Lactulose

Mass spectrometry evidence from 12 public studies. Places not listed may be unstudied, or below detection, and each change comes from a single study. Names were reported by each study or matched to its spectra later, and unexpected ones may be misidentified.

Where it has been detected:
* blood plasma (Homo sapiens)  4 studies
* blood serum (Homo sapiens)  2 studies
* blood serum (Bos indicus)  1 study
* cerebrospinal fluid (Homo sapiens)  1 study
* liver (Homo sapiens)  1 study
* blood serum (Mus musculus)  1 study
* blood serum (Mus musculus with Pseudomonas aeruginosa)  1 study
* liver (Mus musculus)  1 study
* blood plasma (Mus musculus)  1 study
* heart (Mus musculus)  1 study
* feces (Mus musculus)  1 study
* feces (Mus musculus with Limosilactobacillus reuteri)  1 study
* feces (microbial community with Canis lupus familiaris)  1 study

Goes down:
* 4 days after weaning vs at weaning, in calm female calves — serum of Brahman calves — 6.5× (n=5)
* 4 days after weaning vs at weaning, in calm male calves — serum of Brahman calves — 4× (n=5)
* 4 days after weaning vs at weaning, in temperamental female calves — serum of Brahman calves — 5.3× (n=5)